Insulin like growth factor binding protein acid labile subunit (IGFALS) in Equus caballus [A0A3Q2LBE4]

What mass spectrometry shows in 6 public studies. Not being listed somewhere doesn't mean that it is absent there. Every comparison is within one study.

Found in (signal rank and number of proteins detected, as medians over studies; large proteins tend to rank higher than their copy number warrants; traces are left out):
• synovial fluid | #410 of 670 (1 study)
• right atrium | #1400 of 3000 (1 study)
• deep digital flexor tendon | #1600 of 3900 (1 study)
• left atrium | #1400 of 2800 (2 studies, 1400 to 1500)
• common digital extensor tendon | #1700 of 3800 (1 study)
• superficial digital flexor tendon | #1900 of 4600 (1 study)
• left ventricle | #1800 of 2700 (1 study)
• articular cartilage | #2000 of 3000 (1 study)

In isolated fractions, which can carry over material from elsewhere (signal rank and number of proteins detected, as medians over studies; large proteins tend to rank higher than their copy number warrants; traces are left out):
• blood plasma, depleted of abundant proteins | #140 of 930 (1 study)